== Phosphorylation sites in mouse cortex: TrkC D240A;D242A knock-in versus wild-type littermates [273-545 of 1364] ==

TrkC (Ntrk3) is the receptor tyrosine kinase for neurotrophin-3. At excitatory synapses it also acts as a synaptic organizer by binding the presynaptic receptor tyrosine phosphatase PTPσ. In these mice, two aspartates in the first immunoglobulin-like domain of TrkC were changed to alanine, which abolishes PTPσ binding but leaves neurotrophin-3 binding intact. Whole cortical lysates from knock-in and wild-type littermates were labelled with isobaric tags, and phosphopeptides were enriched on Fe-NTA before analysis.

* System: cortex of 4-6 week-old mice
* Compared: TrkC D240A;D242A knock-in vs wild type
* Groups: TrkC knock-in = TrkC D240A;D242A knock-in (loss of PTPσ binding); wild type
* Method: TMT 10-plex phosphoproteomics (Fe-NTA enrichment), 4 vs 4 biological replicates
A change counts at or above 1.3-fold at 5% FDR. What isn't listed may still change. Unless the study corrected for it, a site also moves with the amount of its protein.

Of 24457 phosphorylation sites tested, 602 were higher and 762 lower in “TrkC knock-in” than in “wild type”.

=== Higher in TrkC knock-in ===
gene name	site	accession	protein	factor
Speg	T2847	Q62407	Striated muscle-specific serine/threonine-protein kinase	1.5×
Thsd1	S670	Q9JM61	Thrombospondin type-1 domain-containing protein 1	1.5×
Map1a	T1575+S1580	Q9QYR6	Microtubule-associated protein 1A	1.5×
Cdk5r2	S73	O35926	Cyclin-dependent kinase 5 activator 2	1.5×
Tln2	T146	Q71LX4	Talin-2	1.5×
Fer	S423+S427	P70451	Tyrosine-protein kinase Fer	1.5×
Anln	S887	Q8K298	Anillin	1.5×
Khdrbs2	S100	Q9WU01	KH domain-containing, RNA-binding, signal transduction-associated protein 2	1.5×
Hephl1	S1140	Q3V1H3	Ferroxidase HEPHL1	1.5×
Nacad	S1077	Q5SWP3	NAC-alpha domain-containing protein 1	1.5×
Tanc2	T307	A2A690	Protein TANC2	1.5×
Fmn2	S69	Q9JL04	Formin-2	1.5×
Nsmf	S166+S180	Q99NF2	NMDA receptor synaptonuclear signaling and neuronal migration factor	1.5×
Mctp1	S182	E9PV86	Multiple C2 and transmembrane domain-containing protein 1	1.5×
Shank1	T1538	D3YZU1	SH3 and multiple ankyrin repeat domains protein 1	1.5×
Mast4	S2353	Q811L6	Microtubule-associated serine/threonine-protein kinase 4	1.5×
Cpd/Cnp	Y526	O89001	Carboxypeptidase D	1.5×
Scn8a	S567	Q9WTU3	Sodium channel protein type 8 subunit alpha	1.5×
Ltn1	T536	Q6A009	E3 ubiquitin-protein ligase listerin	1.5×
Map7d2	S255	A2AG50	MAP7 domain-containing protein 2	1.5×
Luzp1	S612	Q8R4U7	Leucine zipper protein 1	1.5×
Map2	S915	P20357	Microtubule-associated protein 2	1.5×
Tmcc1	S134	Q69ZZ6	Transmembrane and coiled-coil domains protein 1	1.5×
Atxn2	S477	O70305	Ataxin-2	1.5×
Plcl2	S16	Q8K394	Inactive phospholipase C-like protein 2	1.5×
Lima1	S15	Q9ERG0	LIM domain and actin-binding protein 1	1.5×
Frmpd4	T1065	A2AFR3	FERM and PDZ domain-containing protein 4	1.5×
Rasgrf2	S484	P70392	Ras-specific guanine nucleotide-releasing factor 2	1.5×
Amer2	S602	Q8CCJ4	APC membrane recruitment protein 2	1.5×
Prickle2	S572	Q80Y24	Prickle-like protein 2	1.5×
Chrm1	S451+T455+S457	P12657	Muscarinic acetylcholine receptor M1	1.5×
Iqsec2	S312+S316	Q5DU25	IQ motif and SEC7 domain-containing protein 2	1.5×
Bsn	S3158	O88737	Protein bassoon	1.5×
Pdha1	T231	P35486	Pyruvate dehydrogenase E1 component subunit alpha, somatic form, mitochondrial	1.5×
Spast	T301	Q9QYY8	Spastin	1.5×
Dact1/Dact3	S769+S771	Q8R4A3	Dapper homolog 1	1.5×
Cacna1b	T1935	O55017	Voltage-dependent N-type calcium channel subunit alpha-1B	1.5×
Arpc5l	S64	Q9D898	Actin-related protein 2/3 complex subunit 5-like protein	1.5×
Habp4	S206	Q9JKS5	Intracellular hyaluronan-binding protein 4	1.5×
Osbpl6	S35	Q8BXR9	Oxysterol-binding protein-related protein 6	1.5×
Xkr4	S551	Q5GH67	XK-related protein 4	1.5×
Hepacam	S366+S370	Q640R3	Hepatic and glial cell adhesion molecule	1.5×
Sytl5	S211	Q80T23	Synaptotagmin-like protein 5	1.5×
Cd207	S36	Q8VBX4	C-type lectin domain family 4 member K	1.5×
Sptbn1	S2357	Q62261	Spectrin beta chain, non-erythrocytic 1	1.5×
Psd3	S759	Q2PFD7	PH and SEC7 domain-containing protein 3	1.5×
Ksr1	S320	Q61097	Kinase suppressor of Ras 1	1.5×
Ildr2	S633+S638	B5TVM2	Immunoglobulin-like domain-containing receptor 2	1.5×
Epb41l1	S544	Q9Z2H5	Band 4.1-like protein 1	1.5×
Pi4ka	S1439	E9Q3L2	Phosphatidylinositol 4-kinase alpha	1.5×
Atl1	S15+S18	Q8BH66	Atlastin-1	1.5×
Grin2b	T1408	Q01097	Glutamate receptor ionotropic, NMDA 2B	1.5×
Rab11fip5	S296	Q8R361	Rab11 family-interacting protein 5	1.5×
Dennd1b	S484	Q3U1T9	DENN domain-containing protein 1B	1.5×
Arhgef19	S195	Q8BWA8	Rho guanine nucleotide exchange factor 19	1.5×
Neurod2	S7	Q62414	Neurogenic differentiation factor 2	1.5×
Rictor	T1331	Q6QI06	Rapamycin-insensitive companion of mTOR	1.5×
Tcp11l1	T62	Q8BTG3	T-complex protein 11-like protein 1	1.5×
Rgs12	S1170	Q8CGE9	Regulator of G-protein signaling 12	1.5×
Syngap1	S735+S738	F6SEU4	Ras/Rap GTPase-activating protein SynGAP	1.5×
Dclk1	S298	Q9JLM8	Serine/threonine-protein kinase DCLK1	1.5×
Iqsec2	S334	Q5DU25	IQ motif and SEC7 domain-containing protein 2	1.5×
Scn3a/Scn1a	S579	A2ASI5	Sodium channel protein type 3 subunit alpha	1.5×
Arhgap32	S98	Q811P8	Rho GTPase-activating protein 32	1.5×
Ubxn2b	S66	Q0KL01	UBX domain-containing protein 2B	1.5×
Fgfrl1	S423	Q91V87	Fibroblast growth factor receptor-like 1	1.5×
Usp43	S829	Q8BUM9	Ubiquitin carboxyl-terminal hydrolase 43	1.5×
Cbarp	S290+S295	Q66L44	Voltage-dependent calcium channel beta subunit-associated regulatory protein	1.5×
Smcr8	T510	Q3UMB5	Guanine nucleotide exchange protein SMCR8	1.4×
Kctd3	S665	Q8BFX3	BTB/POZ domain-containing protein KCTD3	1.4×
Ubxn1	S182	Q922Y1	UBX domain-containing protein 1	1.4×
Csde1	T761	Q91W50	Cold shock domain-containing protein E1	1.4×
Gprasp1	S881	Q5U4C1	G-protein coupled receptor-associated sorting protein 1	1.4×
Htr2a	S280+S282	P35363	5-hydroxytryptamine receptor 2A	1.4×
Arhgap32	S863+S871	Q811P8	Rho GTPase-activating protein 32	1.4×
Akap12	S505	Q9WTQ5	A-kinase anchor protein 12	1.4×
Vps26b	T325	Q8C0E2	Vacuolar protein sorting-associated protein 26B	1.4×
Chrm3	T461	Q9ERZ3	Muscarinic acetylcholine receptor M3	1.4×
Usp6nl	S389+S394	Q80XC3	USP6 N-terminal-like protein	1.4×
Eif1ax	S21	Q8BMJ3	Eukaryotic translation initiation factor 1A, X-chromosomal	1.4×
Rabl6	S637+S638	Q5U3K5	Rab-like protein 6	1.4×
Cspg5	T493	Q71M36	Chondroitin sulfate proteoglycan 5	1.4×
Arfgap3	S231	Q9D8S3	ADP-ribosylation factor GTPase-activating protein 3	1.4×
Lrrc4b	S689	P0C192	Leucine-rich repeat-containing protein 4B	1.4×
Map4/Mapt	S983	P27546	Microtubule-associated protein 4	1.4×
Dclk1/Dcx	S151	Q9JLM8	Serine/threonine-protein kinase DCLK1	1.4×
Pi4ka	T253	E9Q3L2	Phosphatidylinositol 4-kinase alpha	1.4×
Syngap1	S836	F6SEU4	Ras/Rap GTPase-activating protein SynGAP	1.4×
Camsap2	S1285+S1291	Q8C1B1	Calmodulin-regulated spectrin-associated protein 2	1.4×
Srrt	S319	Q99MR6	Serrate RNA effector molecule homolog	1.4×
Map2	T1650+S1654	P20357	Microtubule-associated protein 2	1.4×
Epb41l4a	S314	P52963	Band 4.1-like protein 4A	1.4×
Map1b	T1962	P14873	Microtubule-associated protein 1B	1.4×
Lrrc7	S708	Q80TE7	Leucine-rich repeat-containing protein 7	1.4×
Map2	S1456+S1459	P20357	Microtubule-associated protein 2	1.4×
Clasp2	S436	Q8BRT1	CLIP-associating protein 2	1.4×
Bag3	S270	Q9JLV1	BAG family molecular chaperone regulator 3	1.4×
Iqgap2	S16	Q3UQ44	Ras GTPase-activating-like protein IQGAP2	1.4×
Brsk1	S586+S587	Q5RJI5	Serine/threonine-protein kinase BRSK1	1.4×
Camsap2	T1187	Q8C1B1	Calmodulin-regulated spectrin-associated protein 2	1.4×
Mprip	T645	P97434	Myosin phosphatase Rho-interacting protein	1.4×
Safb	S616+S618	D3YXK2	Scaffold attachment factor B1	1.4×
Mgll	S189	O35678	Monoglyceride lipase	1.4×
Ctnnd2	S1104	O35927	Catenin delta-2	1.4×
Tecpr1	T486	Q80VP0	Tectonin beta-propeller repeat-containing protein 1	1.4×
Arfgap2	S239	Q99K28	ADP-ribosylation factor GTPase-activating protein 2	1.4×
Sorbs2/Tet2	S157	Q3UTJ2	Sorbin and SH3 domain-containing protein 2	1.4×
Camsap2	S818	Q8C1B1	Calmodulin-regulated spectrin-associated protein 2	1.4×
Nefm	S808	P08553	Neurofilament medium polypeptide	1.4×
Rims1	S113	Q99NE5	Regulating synaptic membrane exocytosis protein 1	1.4×
Gapvd1	S1021	Q6PAR5	GTPase-activating protein and VPS9 domain-containing protein 1	1.4×
Zbtb18	S214	Q9WUK6	Zinc finger and BTB domain-containing protein 18	1.4×
Rps6kc1	S599+S602	Q8BLK9	Ribosomal protein S6 kinase delta-1	1.4×
Unc79	S1553	Q0KK59	Protein unc-79 homolog	1.4×
Fam171a2	S661	A2A699	Protein FAM171A2	1.4×
Numbl/Numb	S313	O08919	Numb-like protein	1.4×
Sema4b	S816	Q62179	Semaphorin-4B	1.4×
Efr3b	S709	Q6ZQ18	Protein EFR3 homolog B	1.4×
Eif3a	S1149	P23116	Eukaryotic translation initiation factor 3 subunit A	1.4×
Eif4g1	S1187+S1189	Q6NZJ6	Eukaryotic translation initiation factor 4 gamma 1	1.4×
Mrtfb	S913	P59759	Myocardin-related transcription factor B	1.4×
Arhgef6	S612	Q8K4I3	Rho guanine nucleotide exchange factor 6	1.4×
Clcc1	S429	Q99LI2	Chloride channel CLIC-like protein 1	1.4×
Git1	S628+S639	Q68FF6	ARF GTPase-activating protein GIT1	1.4×
Gpr158	S902+S904	Q8C419	Metabotropic glycine receptor	1.4×
Znf365	S387	Q8BG89	Protein ZNF365	1.4×
Crebbp	S2424	P45481	Histone lysine acetyltransferase CREBBP	1.4×
Tmcc2	S427	Q80W04	Transmembrane and coiled-coil domains protein 2	1.4×
Fhip1b	S529+S532	Q3U2I3	FHF complex subunit HOOK-interacting protein 1B	1.4×
Nav1	S74	Q8CH77	Neuron navigator 1	1.4×
Otud7a	S522	Q8R554	OTU domain-containing protein 7A	1.4×
Elfn2	S639	Q68FM6	Protein phosphatase 1 regulatory subunit 29	1.4×
Iqsec1	S161	Q8R0S2	IQ motif and SEC7 domain-containing protein 1	1.4×
Chrm3	S577	Q9ERZ3	Muscarinic acetylcholine receptor M3	1.4×
Map2	S1743	P20357	Microtubule-associated protein 2	1.4×
Nav1	S197+S202	Q8CH77	Neuron navigator 1	1.4×

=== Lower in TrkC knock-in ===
gene name	residue	protein id	name	factor
Rbmxl1	S246	Q91VM5	RNA binding motif protein, X-linked-like-1	1.7×
Rims1	S899	Q99NE5	Regulating synaptic membrane exocytosis protein 1	1.7×
Arhgap32	S706	Q811P8	Rho GTPase-activating protein 32	1.7×
Dnajc5	S8+S10	P60904	DnaJ homolog subfamily C member 5	1.7×
Hnrnpa3	S359	Q8BG05	Heterogeneous nuclear ribonucleoprotein A3	1.7×
Nectin1	S433	Q9JKF6	Nectin-1	1.7×
Eif3b	S120+S123	Q8JZQ9	Eukaryotic translation initiation factor 3 subunit B	1.7×
Cacna1a	S2200+S2202	P97445	Voltage-dependent P/Q-type calcium channel subunit alpha-1A	1.7×
Rundc3a	S232	O08576	RUN domain-containing protein 3A	1.7×
Tuba1a	S439	P68369	Tubulin alpha-1A chain	1.7×
Nbea	S1707	Q9EPN1	Neurobeachin	1.7×
Ajm1	S398	A2AJA9	Apical junction component 1 homolog	1.7×
Sptbn1	S2315+S2318	Q62261	Spectrin beta chain, non-erythrocytic 1	1.7×
Srrm2	S1414+S1418+S1419	Q8BTI8	Serine/arginine repetitive matrix protein 2	1.7×
Unc13a	S244	Q4KUS2	Protein unc-13 homolog A	1.7×
Cir1	S379	Q9DA19	Corepressor interacting with RBPJ 1	1.7×
Ptpn23	S1178	Q6PB44	Tyrosine-protein phosphatase non-receptor type 23	1.7×
Sgsm1	S229	Q8BPQ7	Small G protein signaling modulator 1	1.7×
Eepd1	S110	Q3TGW2	Endonuclease/exonuclease/phosphatase family domain-containing protein 1	1.7×
Tanc2	S400	A2A690	Protein TANC2	1.7×
Igf2r	S2401	Q07113	Cation-independent mannose-6-phosphate receptor	1.7×
Srrm2	S753	Q8BTI8	Serine/arginine repetitive matrix protein 2	1.7×
Add1	S427+S436	Q9QYC0	Alpha-adducin	1.7×
Syne2	S6448	Q6ZWQ0	Nesprin-2	1.7×
Apc	S778	Q61315	Adenomatous polyposis coli protein	1.7×
Elfn2	S761	Q68FM6	Protein phosphatase 1 regulatory subunit 29	1.7×
Map2	S1139+S1140	P20357	Microtubule-associated protein 2	1.7×
Tbc1d22a	S166	Q8R5A6	TBC1 domain family member 22A	1.7×
Tenm4	T89	Q3UHK6	Teneurin-4	1.7×
Pclo	S4805	Q9QYX7	Protein piccolo	1.7×
Arhgap20	S828	Q6IFT4	Rho GTPase-activating protein 20	1.7×
Fam171b	S405	Q14CH0	Protein FAM171B	1.7×
Sipa1l1	S1036	Q8C0T5	Signal-induced proliferation-associated 1-like protein 1	1.7×
Ncor2	T1406	Q9WU42	Nuclear receptor corepressor 2	1.7×
Cnot4	S432	Q8BT14	CCR4-NOT transcription complex subunit 4	1.7×
Wdfy3	S3284	Q6VNB8	WD repeat and FYVE domain-containing protein 3	1.7×
Synj1	S1131	Q8CHC4	Synaptojanin-1	1.7×
Zc3h13	S318+S324	E9Q784	Zinc finger CCCH domain-containing protein 13	1.7×
Clint1	T316	Q99KN9	Clathrin interactor 1	1.7×
Sf3b1	T278	Q99NB9	Splicing factor 3B subunit 1	1.7×
Gnao1	S16	P18872	Guanine nucleotide-binding protein G(o) subunit alpha	1.7×
Map2	S319	P20357	Microtubule-associated protein 2	1.7×
Prrc2c	S904	Q3TLH4	Protein PRRC2C	1.7×
Ano3	S36	A2AHL1	Anoctamin-3	1.6×
Specc1	S322+S324	Q5SXY1	Cytospin-B	1.6×
Pclo	T4583+S4598	Q9QYX7	Protein piccolo	1.6×
Stxbp5l	S815	Q5DQR4	Syntaxin-binding protein 5-like	1.6×
Map1a	S991+S1008	Q9QYR6	Microtubule-associated protein 1A	1.6×
Cavin1	S302	O54724	Caveolae-associated protein 1	1.6×
Tra2a	S64	Q6PFR5	Transformer-2 protein homolog alpha	1.6×
Dip2b	S177	Q3UH60	Disco-interacting protein 2 homolog B	1.6×
Ddx46	S79	Q569Z5	Probable ATP-dependent RNA helicase DDX46	1.6×
Srsf4	S291+S297	Q8VE97	Serine/arginine-rich splicing factor 4	1.6×
Ufl1	S458	Q8CCJ3	E3 UFM1-protein ligase 1	1.6×
Hdac4	S209	Q6NZM9	Histone deacetylase 4	1.6×
Nck2	S90	O55033	Cytoplasmic protein NCK2	1.6×
Ppig	S534	A2AR02	Peptidyl-prolyl cis-trans isomerase G	1.6×
Rims1	S788	Q99NE5	Regulating synaptic membrane exocytosis protein 1	1.6×
Plpp1	S273	Q61469	Phospholipid phosphatase 1	1.6×
Eif3b	S120	Q8JZQ9	Eukaryotic translation initiation factor 3 subunit B	1.6×
Lmna	S404+S406	P48678	Prelamin-A/C	1.6×
Znf318	S59	Q99PP2	Zinc finger protein 318	1.6×
Clip2	T178	Q9Z0H8	CAP-Gly domain-containing linker protein 2	1.6×
Src	S17	P05480	Proto-oncogene tyrosine-protein kinase Src	1.6×
Srgap2	S724	Q91Z67	SLIT-ROBO Rho GTPase-activating protein 2	1.6×
Trim2	S428	Q9ESN6	Tripartite motif-containing protein 2	1.6×
Srgap2	T723+S724	Q91Z67	SLIT-ROBO Rho GTPase-activating protein 2	1.6×
Llgl1	S986	Q80Y17	Lethal(2) giant larvae protein homolog 1	1.6×
Slc43a2	S274	Q8CGA3	Large neutral amino acids transporter small subunit 4	1.6×
Atf2	S289+S310	P16951	Cyclic AMP-dependent transcription factor ATF-2	1.6×
Ndrg1	S364	Q62433	Protein NDRG1	1.6×
Tmem19	S294	Q91W52	Transmembrane protein 19	1.6×
Bnip3l	S167	Q9Z2F7	BCL2/adenovirus E1B 19 kDa protein-interacting protein 3-like	1.6×
Sptbn1	S2168	Q62261	Spectrin beta chain, non-erythrocytic 1	1.6×
Nefh	T839+S859	P19246	Neurofilament heavy polypeptide	1.6×
Srrm2	S1360+S1372	Q8BTI8	Serine/arginine repetitive matrix protein 2	1.6×
Ccny	S73	Q8BGU5	Cyclin-Y	1.6×
Afdn	S655	Q9QZQ1	Afadin	1.6×
Map7d2	S315	A2AG50	MAP7 domain-containing protein 2	1.6×
Lmtk2	S797	Q3TYD6	Serine/threonine-protein kinase LMTK2	1.6×
Usp36	S610	B1AQJ2	Ubiquitin carboxyl-terminal hydrolase 36	1.6×
Nfia	S323	Q02780	Nuclear factor 1 A-type	1.6×
Luzp1	S906	Q8R4U7	Leucine zipper protein 1	1.6×
Ndrg3	T329	Q9QYF9	Protein NDRG3	1.6×
Spred2	S168	Q924S7	Sprouty-related, EVH1 domain-containing protein 2	1.6×
Frmd4a	S666	Q8BIE6	FERM domain-containing protein 4A	1.6×
U2surp	S969	Q6NV83	U2 snRNP-associated SURP motif-containing protein	1.6×
Cpne6	S330	Q9Z140	Copine-6	1.6×
Inpp5f	S943	Q8CDA1	Phosphatidylinositide phosphatase SAC2	1.6×
Psd3	S1000	Q2PFD7	PH and SEC7 domain-containing protein 3	1.6×
Thoc2	S1219	B1AZI6	THO complex subunit 2	1.6×
Bnip3l	S119	Q9Z2F7	BCL2/adenovirus E1B 19 kDa protein-interacting protein 3-like	1.6×
Plekha3	S211	Q9ERS4	Pleckstrin homology domain-containing family A member 3	1.6×
Znf687	S228	Q9D2D7	Zinc finger protein 687	1.6×
Adcy5	S137	P84309	Adenylate cyclase type 5	1.6×
R3hdm2	T348	Q80TM6	R3H domain-containing protein 2	1.6×
Rptor	S877	Q8K4Q0	Regulatory-associated protein of mTOR	1.6×
Vmp1	S23	Q99KU0	Vacuole membrane protein 1	1.6×
Cep170	S568	Q6A065	Centrosomal protein of 170 kDa	1.6×
Zc3h13	S921	E9Q784	Zinc finger CCCH domain-containing protein 13	1.6×
Stx4	S15	P70452	Syntaxin-4	1.6×
Aagab	S211	Q8R2R3	Alpha- and gamma-adaptin-binding protein p34	1.6×
Nefm	S723	P08553	Neurofilament medium polypeptide	1.6×
Stx16	S35	Q8BVI5	Syntaxin-16	1.6×
Mast1/Mast3/Mast2/…	S163	Q9R1L5	Microtubule-associated serine/threonine-protein kinase 1	1.6×
Efr3b	S216	Q6ZQ18	Protein EFR3 homolog B	1.6×
Hdgfl2	S635	Q3UMU9	Hepatoma-derived growth factor-related protein 2	1.6×
Tex2	S802+S803	Q6ZPJ0	Testis-expressed protein 2	1.6×
Cyth2	S392	P63034	Cytohesin-2	1.6×
Map2	S309+S313	P20357	Microtubule-associated protein 2	1.6×
Ddx50	S112	Q99MJ9	ATP-dependent RNA helicase DDX50	1.6×
Ankrd27	S634	Q3UMR0	Ankyrin repeat domain-containing protein 27	1.6×
Slc4a4	S65	O88343	Electrogenic sodium bicarbonate cotransporter 1	1.6×
Ranbp2	S781	Q9ERU9	E3 SUMO-protein ligase RanBP2	1.6×
Son	S1854+S1856	Q9QX47	Protein SON	1.6×
Wdr11	S209	Q8K1X1	WD repeat-containing protein 11	1.6×
Map2	S1800	P20357	Microtubule-associated protein 2	1.6×
Arfgap2	S145	Q99K28	ADP-ribosylation factor GTPase-activating protein 2	1.6×
Syngap1	S374	F6SEU4	Ras/Rap GTPase-activating protein SynGAP	1.6×
Bsn	S2068	O88737	Protein bassoon	1.6×
Vcp	S197	Q01853	Transitional endoplasmic reticulum ATPase	1.6×
Tppp	S31	Q7TQD2	Tubulin polymerization-promoting protein	1.6×
Ppig	S413	A2AR02	Peptidyl-prolyl cis-trans isomerase G	1.6×
Raf1/Araf	S621	Q99N57	RAF proto-oncogene serine/threonine-protein kinase	1.6×
Srsf12	S110	Q8C8K3	Serine/arginine-rich splicing factor 12	1.6×
Farp1	T527	F8VPU2	FERM, ARHGEF and pleckstrin domain-containing protein 1	1.6×
Afdn	S1172+S1182	Q9QZQ1	Afadin	1.6×
Cdc42bpb	S481	Q7TT50	Serine/threonine-protein kinase MRCK beta	1.6×
Unc5a	S718	Q8K1S4	Netrin receptor UNC5A	1.6×
Ntsr1	S407+S409	O88319	Neurotensin receptor type 1	1.6×
Iqsec2	S1148+S1151	Q5DU25	IQ motif and SEC7 domain-containing protein 2	1.6×
Prrc2a	S1108	Q7TSC1	Protein PRRC2A	1.6×
Camk4	S433	P08414	Calcium/calmodulin-dependent protein kinase type IV	1.6×
Ptdss1	S417	Q99LH2	Phosphatidylserine synthase 1	1.5×
Usp39	S46	Q3TIX9	Ubiquitin carboxyl-terminal hydrolase 39	1.5×
Srgap1	S987	Q91Z69	SLIT-ROBO Rho GTPase-activating protein 1	1.5×
Gphn	S188+S194	Q8BUV3	Gephyrin	1.5×